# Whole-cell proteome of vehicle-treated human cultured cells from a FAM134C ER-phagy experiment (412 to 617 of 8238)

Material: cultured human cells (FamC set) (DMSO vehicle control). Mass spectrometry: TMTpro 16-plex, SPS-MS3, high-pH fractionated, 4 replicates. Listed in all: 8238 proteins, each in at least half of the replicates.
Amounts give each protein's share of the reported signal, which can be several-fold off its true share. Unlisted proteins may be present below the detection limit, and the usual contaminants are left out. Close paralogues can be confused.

{"symbol": "FANCI", "accession": "Q9NVI1", "description": "Fanconi anemia group I protein", "amount (%)": 0.042}
{"symbol": "UBE2O", "accession": "Q9C0C9", "description": "(E3-independent) E2 ubiquitin-conjugating enzyme", "amount (%)": 0.042}
{"symbol": "ABCF1", "accession": "Q8NE71", "description": "ATP-binding cassette sub-family F member 1", "amount (%)": 0.042}
{"symbol": "OGDH", "accession": "Q02218", "description": "2-oxoglutarate dehydrogenase complex component E1", "amount (%)": 0.042}
{"symbol": "GBF1", "accession": "Q92538", "description": "Golgi-specific brefeldin A-resistance guanine nucleotide exchange factor 1", "amount (%)": 0.042}
{"symbol": "TXNRD1", "accession": "Q16881", "description": "Thioredoxin reductase 1, cytoplasmic", "amount (%)": 0.042}
{"symbol": "LONP1", "accession": "P36776", "description": "Lon protease homolog, mitochondrial", "amount (%)": 0.042}
{"symbol": "CALD1", "accession": "Q05682", "description": "Caldesmon", "amount (%)": 0.042}
{"symbol": "SLK", "accession": "Q9H2G2", "description": "STE20-like serine/threonine-protein kinase", "amount (%)": 0.042}
{"symbol": "ANKRD17", "accession": "O75179", "description": "Ankyrin repeat domain-containing protein 17", "amount (%)": 0.042}
{"symbol": "PHB2", "accession": "Q99623", "description": "Prohibitin-2", "amount (%)": 0.042}
{"symbol": "GFPT1", "accession": "Q06210", "description": "Glutamine--fructose-6-phosphate aminotransferase [isomerizing] 1", "amount (%)": 0.042}
{"symbol": "BIRC6", "accession": "Q9NR09", "description": "Dual E2 ubiquitin-conjugating enzyme/E3 ubiquitin-protein ligase BIRC6", "amount (%)": 0.042}
{"symbol": "RPS17", "accession": "P08708", "description": "Small ribosomal subunit protein eS17", "amount (%)": 0.042}
{"symbol": "CEBPZ", "accession": "Q03701", "description": "CCAAT/enhancer-binding protein zeta", "amount (%)": 0.042}
{"symbol": "NOP58", "accession": "Q9Y2X3", "description": "Nucleolar protein 58", "amount (%)": 0.042}
{"symbol": "PSMC5", "accession": "P62195", "description": "26S proteasome regulatory subunit 8", "amount (%)": 0.042}
{"symbol": "SLC3A2", "accession": "P08195", "description": "Amino acid transporter heavy chain SLC3A2", "amount (%)": 0.042}
{"symbol": "BCLAF1", "accession": "Q9NYF8", "description": "Bcl-2-associated transcription factor 1", "amount (%)": 0.042}
{"symbol": "DLAT", "accession": "P10515", "description": "Dihydrolipoyllysine-residue acetyltransferase component of pyruvate dehydrogenase complex, mitochondrial", "amount (%)": 0.042}
{"symbol": "LTA4H", "accession": "P09960", "description": "Leukotriene A-4 hydrolase", "amount (%)": 0.042}
{"symbol": "GFM1", "accession": "Q96RP9", "description": "Elongation factor G, mitochondrial", "amount (%)": 0.042}
{"symbol": "DARS1", "accession": "P14868", "description": "Aspartate--tRNA ligase, cytoplasmic", "amount (%)": 0.042}
{"symbol": "UPF1", "accession": "Q92900", "description": "Regulator of nonsense transcripts 1", "amount (%)": 0.041}
{"symbol": "YWHAQ", "accession": "P27348", "description": "14-3-3 protein theta", "amount (%)": 0.041}
{"symbol": "RUVBL1", "accession": "Q9Y265", "description": "RuvB-like 1", "amount (%)": 0.041}
{"symbol": "EIF3L", "accession": "Q9Y262", "description": "Eukaryotic translation initiation factor 3 subunit L", "amount (%)": 0.041}
{"symbol": "G6PD", "accession": "P11413", "description": "Glucose-6-phosphate 1-dehydrogenase", "amount (%)": 0.041}
{"symbol": "SART1", "accession": "O43290", "description": "U4/U6.U5 tri-snRNP-associated protein 1", "amount (%)": 0.041}
{"symbol": "PPP2R1A", "accession": "P30153", "description": "Serine/threonine-protein phosphatase 2A 65 kDa regulatory subunit A alpha isoform", "amount (%)": 0.041}
{"symbol": "ERBIN", "accession": "Q96RT1", "description": "Erbin", "amount (%)": 0.041}
{"symbol": "RPS9", "accession": "P46781", "description": "Small ribosomal subunit protein uS4", "amount (%)": 0.041}
{"symbol": "DDX23", "accession": "Q9BUQ8", "description": "Probable ATP-dependent RNA helicase DDX23", "amount (%)": 0.041}
{"symbol": "ARCN1", "accession": "P48444", "description": "Coatomer subunit delta", "amount (%)": 0.041}
{"symbol": "BCAP31", "accession": "P51572", "description": "B-cell receptor-associated protein 31", "amount (%)": 0.041}
{"symbol": "ACO1", "accession": "P21399", "description": "Cytoplasmic aconitate hydratase", "amount (%)": 0.041}
{"symbol": "UTP14A", "accession": "Q9BVJ6", "description": "U3 small nucleolar RNA-associated protein 14 homolog A", "amount (%)": 0.041}
{"symbol": "CDC5L", "accession": "Q99459", "description": "Cell division cycle 5-like protein", "amount (%)": 0.041}
{"symbol": "RPL24", "accession": "P83731", "description": "Large ribosomal subunit protein eL24", "amount (%)": 0.041}
{"symbol": "SRP72", "accession": "O76094", "description": "Signal recognition particle subunit SRP72", "amount (%)": 0.041}
{"symbol": "ANXA5", "accession": "P08758", "description": "Annexin A5", "amount (%)": 0.041}
{"symbol": "ATAD2", "accession": "Q6PL18", "description": "ATPase family AAA domain-containing protein 2", "amount (%)": 0.041}
{"symbol": "LARP1", "accession": "Q6PKG0", "description": "La-related protein 1", "amount (%)": 0.04}
{"symbol": "CORO1C", "accession": "Q9ULV4", "description": "Coronin-1C", "amount (%)": 0.04}
{"symbol": "LAP3", "accession": "P28838", "description": "Cytosol aminopeptidase", "amount (%)": 0.04}
{"symbol": "NF1", "accession": "P21359", "description": "Neurofibromin", "amount (%)": 0.04}
{"symbol": "RBM28", "accession": "Q9NW13", "description": "RNA-binding protein 28", "amount (%)": 0.04}
{"symbol": "IQGAP3", "accession": "Q86VI3", "description": "Ras GTPase-activating-like protein IQGAP3", "amount (%)": 0.04}
{"symbol": "DIDO1", "accession": "Q9BTC0", "description": "Death-inducer obliterator 1", "amount (%)": 0.04}
{"symbol": "PHB1", "accession": "P35232", "description": "Prohibitin 1", "amount (%)": 0.04}
{"symbol": "IARS2", "accession": "Q9NSE4", "description": "Isoleucine--tRNA ligase, mitochondrial", "amount (%)": 0.04}
{"symbol": "BZW1", "accession": "Q7L1Q6", "description": "eIF5-mimic protein 2", "amount (%)": 0.04}
{"symbol": "ANXA1", "accession": "P04083", "description": "Annexin A1", "amount (%)": 0.04}
{"symbol": "DHX29", "accession": "Q7Z478", "description": "ATP-dependent RNA helicase DHX29", "amount (%)": 0.04}
{"symbol": "RPL7A", "accession": "P62424", "description": "Large ribosomal subunit protein eL8", "amount (%)": 0.04}
{"symbol": "PPM1G", "accession": "O15355", "description": "Protein phosphatase 1G", "amount (%)": 0.04}
{"symbol": "PGD", "accession": "P52209", "description": "6-phosphogluconate dehydrogenase, decarboxylating", "amount (%)": 0.04}
{"symbol": "PTBP1", "accession": "P26599", "description": "Polypyrimidine tract-binding protein 1", "amount (%)": 0.04}
{"symbol": "PFN1", "accession": "P07737", "description": "Profilin-1", "amount (%)": 0.04}
{"symbol": "PSMD12", "accession": "O00232", "description": "26S proteasome non-ATPase regulatory subunit 12", "amount (%)": 0.04}
{"symbol": "ALDOA", "accession": "P04075", "description": "Fructose-bisphosphate aldolase A", "amount (%)": 0.04}
{"symbol": "TIMM44", "accession": "O43615", "description": "Mitochondrial import inner membrane translocase subunit TIM44", "amount (%)": 0.04}
{"symbol": "SAFB", "accession": "Q15424", "description": "Scaffold attachment factor B1", "amount (%)": 0.04}
{"symbol": "RDX", "accession": "P35241", "description": "Radixin", "amount (%)": 0.04}
{"symbol": "FLII", "accession": "Q13045", "description": "Protein flightless-1 homolog", "amount (%)": 0.04}
{"symbol": "HSD17B4", "accession": "P51659", "description": "Peroxisomal multifunctional enzyme type 2", "amount (%)": 0.04}
{"symbol": "ASCC3", "accession": "Q8N3C0", "description": "Activating signal cointegrator 1 complex subunit 3", "amount (%)": 0.04}
{"symbol": "ACACA", "accession": "Q13085", "description": "Acetyl-CoA carboxylase 1", "amount (%)": 0.04}
{"symbol": "U2SURP", "accession": "O15042", "description": "U2 snRNP-associated SURP motif-containing protein", "amount (%)": 0.04}
{"symbol": "SIN3A", "accession": "Q96ST3", "description": "Paired amphipathic helix protein Sin3a", "amount (%)": 0.039}
{"symbol": "MACROH2A1", "accession": "O75367", "description": "Core histone macro-H2A.1", "amount (%)": 0.039}
{"symbol": "DDX39B", "accession": "Q13838", "description": "Spliceosome RNA helicase DDX39B", "amount (%)": 0.039}
{"symbol": "GLG1", "accession": "Q92896", "description": "Golgi apparatus protein 1", "amount (%)": 0.039}
{"symbol": "NOC3L", "accession": "Q8WTT2", "description": "Nucleolar complex protein 3 homolog", "amount (%)": 0.039}
{"symbol": "AP1G1", "accession": "O43747", "description": "AP-1 complex subunit gamma-1", "amount (%)": 0.039}
{"symbol": "USP9X", "accession": "Q93008", "description": "Ubiquitin carboxyl-terminal hydrolase 9X", "amount (%)": 0.039}
{"symbol": "MCM7", "accession": "P33993", "description": "DNA replication licensing factor MCM7", "amount (%)": 0.039}
{"symbol": "SPEN", "accession": "Q96T58", "description": "Msx2-interacting protein", "amount (%)": 0.039}
{"symbol": "PAICS", "accession": "P22234", "description": "Bifunctional phosphoribosylaminoimidazole carboxylase/phosphoribosylaminoimidazole succinocarboxamide synthetase", "amount (%)": 0.039}
{"symbol": "GANAB", "accession": "Q14697", "description": "Neutral alpha-glucosidase AB", "amount (%)": 0.039}
{"symbol": "WDHD1", "accession": "O75717", "description": "WD repeat and HMG-box DNA-binding protein 1", "amount (%)": 0.039}
{"symbol": "SYNCRIP", "accession": "O60506", "description": "Heterogeneous nuclear ribonucleoprotein Q", "amount (%)": 0.039}
{"symbol": "ASNS", "accession": "P08243", "description": "Asparagine synthetase [glutamine-hydrolyzing]", "amount (%)": 0.039}
{"symbol": "PRMT1", "accession": "Q99873", "description": "Protein arginine N-methyltransferase 1", "amount (%)": 0.039}
{"symbol": "THOC2", "accession": "Q8NI27", "description": "THO complex subunit 2", "amount (%)": 0.039}
{"symbol": "RRM2", "accession": "P31350", "description": "Ribonucleoside-diphosphate reductase subunit M2", "amount (%)": 0.039}
{"symbol": "RFC1", "accession": "P35251", "description": "Replication factor C subunit 1", "amount (%)": 0.038}
{"symbol": "NDC80", "accession": "O14777", "description": "Kinetochore protein NDC80 homolog", "amount (%)": 0.038}
{"symbol": "EXOSC10", "accession": "Q01780", "description": "Exosome complex component 10", "amount (%)": 0.038}
{"symbol": "EIF2S2", "accession": "P20042", "description": "Eukaryotic translation initiation factor 2 subunit 2", "amount (%)": 0.038}
{"symbol": "EIF3I", "accession": "Q13347", "description": "Eukaryotic translation initiation factor 3 subunit I", "amount (%)": 0.038}
{"symbol": "POR", "accession": "P16435", "description": "NADPH--cytochrome P450 reductase", "amount (%)": 0.038}
{"symbol": "EIF3E", "accession": "P60228", "description": "Eukaryotic translation initiation factor 3 subunit E", "amount (%)": 0.038}
{"symbol": "FUBP1", "accession": "Q96AE4", "description": "Far upstream element-binding protein 1", "amount (%)": 0.038}
{"symbol": "NCAPG", "accession": "Q9BPX3", "description": "Condensin complex subunit 3", "amount (%)": 0.038}
{"symbol": "TPP2", "accession": "P29144", "description": "Tripeptidyl-peptidase 2", "amount (%)": 0.038}
{"symbol": "SLC25A13", "accession": "Q9UJS0", "description": "Electrogenic aspartate/glutamate antiporter SLC25A13, mitochondrial", "amount (%)": 0.038}
{"symbol": "KIF23", "accession": "Q02241", "description": "Kinesin-like protein KIF23", "amount (%)": 0.038}
{"symbol": "NUP160", "accession": "Q12769", "description": "Nuclear pore complex protein Nup160", "amount (%)": 0.038}
{"symbol": "XPO7", "accession": "Q9UIA9", "description": "Exportin-7", "amount (%)": 0.038}
{"symbol": "PLAA", "accession": "Q9Y263", "description": "Phospholipase A-2-activating protein", "amount (%)": 0.038}
{"symbol": "PYGB", "accession": "P11216", "description": "Glycogen phosphorylase, brain form", "amount (%)": 0.038}
{"symbol": "PPFIBP1", "accession": "Q86W92", "description": "Liprin-beta-1", "amount (%)": 0.038}
{"symbol": "PHF3", "accession": "Q92576", "description": "PHD finger protein 3", "amount (%)": 0.038}
{"symbol": "YBX1", "accession": "P67809", "description": "Y-box-binding protein 1", "amount (%)": 0.038}
{"symbol": "EIF3H", "accession": "O15372", "description": "Eukaryotic translation initiation factor 3 subunit H", "amount (%)": 0.038}
{"symbol": "HSPE1", "accession": "P61604", "description": "10 kDa heat shock protein, mitochondrial", "amount (%)": 0.038}
{"symbol": "GTPBP4", "accession": "Q9BZE4", "description": "GTP-binding protein 4", "amount (%)": 0.038}
{"symbol": "CTNNB1", "accession": "P35222", "description": "Catenin beta-1", "amount (%)": 0.038}
{"symbol": "SLC25A3", "accession": "Q00325", "description": "Solute carrier family 25 member 3", "amount (%)": 0.038}
{"symbol": "SCRIB", "accession": "Q14160", "description": "Protein scribble homolog", "amount (%)": 0.038}
{"symbol": "PUM3", "accession": "Q15397", "description": "Pumilio homolog 3", "amount (%)": 0.038}
{"symbol": "LUZP1", "accession": "Q86V48", "description": "Leucine zipper protein 1", "amount (%)": 0.038}
{"symbol": "CAPRIN1", "accession": "Q14444", "description": "Caprin-1", "amount (%)": 0.037}
{"symbol": "GTF2I", "accession": "P78347", "description": "General transcription factor II-I", "amount (%)": 0.037}
{"symbol": "SRSF1", "accession": "Q07955", "description": "Serine/arginine-rich splicing factor 1", "amount (%)": 0.037}
{"symbol": "PPA1", "accession": "Q15181", "description": "Inorganic pyrophosphatase", "amount (%)": 0.037}
{"symbol": "ZFR", "accession": "Q96KR1", "description": "Zinc finger RNA-binding protein", "amount (%)": 0.037}
{"symbol": "H3C1", "accession": "P68431", "description": "Histone H3.1", "amount (%)": 0.037}
{"symbol": "HARS1", "accession": "P12081", "description": "Histidine--tRNA ligase, cytoplasmic", "amount (%)": 0.037}
{"symbol": "NUP133", "accession": "Q8WUM0", "description": "Nuclear pore complex protein Nup133", "amount (%)": 0.037}
{"symbol": "SRP54", "accession": "P61011", "description": "Signal recognition particle subunit SRP54", "amount (%)": 0.037}
{"symbol": "DDX24", "accession": "Q9GZR7", "description": "ATP-dependent RNA helicase DDX24", "amount (%)": 0.037}
{"symbol": "ABCF2", "accession": "Q9UG63", "description": "ATP-binding cassette sub-family F member 2", "amount (%)": 0.037}
{"symbol": "AHSA1", "accession": "O95433", "description": "Activator of 90 kDa heat shock protein ATPase homolog 1", "amount (%)": 0.037}
{"symbol": "RACK1", "accession": "P63244", "description": "Small ribosomal subunit protein RACK1", "amount (%)": 0.037}
{"symbol": "VDAC2", "accession": "P45880", "description": "Non-selective voltage-gated ion channel VDAC2", "amount (%)": 0.037}
{"symbol": "DDX10", "accession": "Q13206", "description": "Probable ATP-dependent RNA helicase DDX10", "amount (%)": 0.037}
{"symbol": "RPL13A", "accession": "P40429", "description": "Large ribosomal subunit protein uL13", "amount (%)": 0.037}
{"symbol": "PITPNB", "accession": "P48739", "description": "Phosphatidylinositol transfer protein beta isoform", "amount (%)": 0.037}
{"symbol": "PWP2", "accession": "Q15269", "description": "Periodic tryptophan protein 2 homolog", "amount (%)": 0.037}
{"symbol": "HNRNPH1", "accession": "P31943", "description": "Heterogeneous nuclear ribonucleoprotein H", "amount (%)": 0.037}
{"symbol": "IGF2BP2", "accession": "Q9Y6M1", "description": "Insulin-like growth factor 2 mRNA-binding protein 2", "amount (%)": 0.036}
{"symbol": "UTP4", "accession": "Q969X6", "description": "U3 small nucleolar RNA-associated protein 4 homolog", "amount (%)": 0.036}
{"symbol": "PDIA6", "accession": "Q15084", "description": "Protein disulfide-isomerase A6", "amount (%)": 0.036}
{"symbol": "DLGAP5", "accession": "Q15398", "description": "Disks large-associated protein 5", "amount (%)": 0.036}
{"symbol": "RRM1", "accession": "P23921", "description": "Ribonucleoside-diphosphate reductase large subunit", "amount (%)": 0.036}
{"symbol": "PSMC6", "accession": "P62333", "description": "26S proteasome regulatory subunit 10B", "amount (%)": 0.036}
{"symbol": "TJP1", "accession": "Q07157", "description": "Tight junction protein 1", "amount (%)": 0.036}
{"symbol": "BAIAP2", "accession": "Q9UQB8", "description": "BAR/IMD domain-containing adapter protein 2", "amount (%)": 0.036}
{"symbol": "DPYSL2", "accession": "Q16555", "description": "Dihydropyrimidinase-related protein 2", "amount (%)": 0.036}
{"symbol": "TALDO1", "accession": "P37837", "description": "Transaldolase", "amount (%)": 0.036}
{"symbol": "DDX42", "accession": "Q86XP3", "description": "ATP-dependent RNA helicase DDX42", "amount (%)": 0.036}
{"symbol": "SMARCA4", "accession": "P51532", "description": "SWI/SNF-related matrix-associated actin-dependent regulator of chromatin subfamily A member 4", "amount (%)": 0.036}
{"symbol": "POLE", "accession": "Q07864", "description": "DNA polymerase epsilon catalytic subunit A", "amount (%)": 0.036}
{"symbol": "SUPT5H", "accession": "O00267", "description": "Transcription elongation factor SPT5", "amount (%)": 0.036}
{"symbol": "NOL11", "accession": "Q9H8H0", "description": "Nucleolar protein 11", "amount (%)": 0.036}
{"symbol": "CHORDC1", "accession": "Q9UHD1", "description": "Cysteine and histidine-rich domain-containing protein 1", "amount (%)": 0.036}
{"symbol": "EIF4A3", "accession": "P38919", "description": "Eukaryotic initiation factor 4A-III", "amount (%)": 0.036}
{"symbol": "POLA1", "accession": "P09884", "description": "DNA polymerase alpha catalytic subunit", "amount (%)": 0.036}
{"symbol": "PSMA1", "accession": "P25786", "description": "Proteasome subunit alpha type-1", "amount (%)": 0.036}
{"symbol": "UNC45A", "accession": "Q9H3U1", "description": "Protein unc-45 homolog A", "amount (%)": 0.036}
{"symbol": "MPHOSPH10", "accession": "O00566", "description": "U3 small nucleolar ribonucleoprotein protein MPP10", "amount (%)": 0.036}
{"symbol": "DDX17", "accession": "Q92841", "description": "Probable ATP-dependent RNA helicase DDX17", "amount (%)": 0.036}
{"symbol": "PHGDH", "accession": "O43175", "description": "D-3-phosphoglycerate dehydrogenase", "amount (%)": 0.036}
{"symbol": "HIP1R", "accession": "O75146", "description": "Huntingtin-interacting protein 1-related protein", "amount (%)": 0.036}
{"symbol": "EIF3G", "accession": "O75821", "description": "Eukaryotic translation initiation factor 3 subunit G", "amount (%)": 0.036}
{"symbol": "RPS13", "accession": "P62277", "description": "Small ribosomal subunit protein uS15", "amount (%)": 0.036}
{"symbol": "NAP1L1", "accession": "P55209", "description": "Nucleosome assembly protein 1-like 1", "amount (%)": 0.035}
{"symbol": "MDH1", "accession": "P40925", "description": "Malate dehydrogenase, cytoplasmic", "amount (%)": 0.035}
{"symbol": "SRP68", "accession": "Q9UHB9", "description": "Signal recognition particle subunit SRP68", "amount (%)": 0.035}
{"symbol": "EIF3D", "accession": "O15371", "description": "Eukaryotic translation initiation factor 3 subunit D", "amount (%)": 0.035}
{"symbol": "LRP1", "accession": "Q07954", "description": "Prolow-density lipoprotein receptor-related protein 1", "amount (%)": 0.035}
{"symbol": "MSH2", "accession": "P43246", "description": "DNA mismatch repair protein Msh2", "amount (%)": 0.035}
{"symbol": "RPL6", "accession": "Q02878", "description": "Large ribosomal subunit protein eL6", "amount (%)": 0.035}
{"symbol": "LRPAP1", "accession": "P30533", "description": "Alpha-2-macroglobulin receptor-associated protein", "amount (%)": 0.035}
{"symbol": "HMMR", "accession": "O75330", "description": "Hyaluronan mediated motility receptor", "amount (%)": 0.035}
{"symbol": "RBM19", "accession": "Q9Y4C8", "description": "Probable RNA-binding protein 19", "amount (%)": 0.035}
{"symbol": "RRP1B", "accession": "Q14684", "description": "Ribosomal RNA processing protein 1 homolog B", "amount (%)": 0.035}
{"symbol": "PARD3", "accession": "Q8TEW0", "description": "Partitioning defective 3 homolog", "amount (%)": 0.035}
{"symbol": "MARS1", "accession": "P56192", "description": "Methionine--tRNA ligase, cytoplasmic", "amount (%)": 0.035}
{"symbol": "DBN1", "accession": "Q16643", "description": "Drebrin", "amount (%)": 0.035}
{"symbol": "HDGF", "accession": "P51858", "description": "Hepatoma-derived growth factor", "amount (%)": 0.035}
{"symbol": "GRSF1", "accession": "Q12849", "description": "G-rich sequence factor 1", "amount (%)": 0.035}
{"symbol": "PRPF40A", "accession": "O75400", "description": "Pre-mRNA-processing factor 40 homolog A", "amount (%)": 0.035}
{"symbol": "DIS3", "accession": "Q9Y2L1", "description": "Exosome complex exonuclease RRP44", "amount (%)": 0.035}
{"symbol": "FERMT2", "accession": "Q96AC1", "description": "Fermitin family homolog 2", "amount (%)": 0.035}
{"symbol": "KHDRBS1", "accession": "Q07666", "description": "KH domain-containing, RNA-binding, signal transduction-associated protein 1", "amount (%)": 0.035}
{"symbol": "DHX36", "accession": "Q9H2U1", "description": "ATP-dependent DNA/RNA helicase DHX36", "amount (%)": 0.035}
{"symbol": "TRIP12", "accession": "Q14669", "description": "E3 ubiquitin-protein ligase TRIP12", "amount (%)": 0.035}
{"symbol": "CLASP1", "accession": "Q7Z460", "description": "CLIP-associating protein 1", "amount (%)": 0.035}
{"symbol": "RCC2", "accession": "Q9P258", "description": "Protein RCC2", "amount (%)": 0.035}
{"symbol": "RAN", "accession": "P62826", "description": "GTP-binding nuclear protein Ran", "amount (%)": 0.035}
{"symbol": "RTRAF", "accession": "Q9Y224", "description": "RNA transcription, translation and transport factor protein", "amount (%)": 0.035}
{"symbol": "SNW1", "accession": "Q13573", "description": "SNW domain-containing protein 1", "amount (%)": 0.035}
{"symbol": "RBM14", "accession": "Q96PK6", "description": "RNA-binding protein 14", "amount (%)": 0.035}
{"symbol": "DOCK7", "accession": "Q96N67", "description": "Dedicator of cytokinesis protein 7", "amount (%)": 0.035}
{"symbol": "YWHAG", "accession": "P61981", "description": "14-3-3 protein gamma", "amount (%)": 0.035}
{"symbol": "RBM6", "accession": "P78332", "description": "RNA-binding protein 6", "amount (%)": 0.034}
{"symbol": "RAI14", "accession": "Q9P0K7", "description": "Ankycorbin", "amount (%)": 0.034}
{"symbol": "TNKS1BP1", "accession": "Q9C0C2", "description": "182 kDa tankyrase-1-binding protein", "amount (%)": 0.034}
{"symbol": "USO1", "accession": "O60763", "description": "General vesicular transport factor p115", "amount (%)": 0.034}
{"symbol": "PRDX6", "accession": "P30041", "description": "Peroxiredoxin-6", "amount (%)": 0.034}
{"symbol": "PTPN1", "accession": "P18031", "description": "Tyrosine-protein phosphatase non-receptor type 1", "amount (%)": 0.034}
{"symbol": "SSRP1", "accession": "Q08945", "description": "FACT complex subunit SSRP1", "amount (%)": 0.034}
{"symbol": "OGT", "accession": "O15294", "description": "UDP-N-acetylglucosamine--peptide N-acetylglucosaminyltransferase 110 kDa subunit", "amount (%)": 0.034}
{"symbol": "PLOD1", "accession": "Q02809", "description": "Procollagen-lysine,2-oxoglutarate 5-dioxygenase 1", "amount (%)": 0.034}
{"symbol": "RPL10", "accession": "P27635", "description": "Large ribosomal subunit protein uL16", "amount (%)": 0.034}
{"symbol": "GNL3", "accession": "Q9BVP2", "description": "Guanine nucleotide-binding protein-like 3", "amount (%)": 0.034}
{"symbol": "KPNA2", "accession": "P52292", "description": "Importin subunit alpha-1", "amount (%)": 0.034}
{"symbol": "GALNT2", "accession": "Q10471", "description": "Polypeptide N-acetylgalactosaminyltransferase 2", "amount (%)": 0.034}
{"symbol": "LTN1", "accession": "O94822", "description": "E3 ubiquitin-protein ligase listerin", "amount (%)": 0.034}
{"symbol": "SEPTIN7", "accession": "Q16181", "description": "Septin-7", "amount (%)": 0.034}
{"symbol": "AGPS", "accession": "O00116", "description": "Alkyldihydroxyacetonephosphate synthase, peroxisomal", "amount (%)": 0.034}
{"symbol": "NXF1", "accession": "Q9UBU9", "description": "Nuclear RNA export factor 1", "amount (%)": 0.034}
{"symbol": "PPID", "accession": "Q08752", "description": "Peptidyl-prolyl cis-trans isomerase D", "amount (%)": 0.034}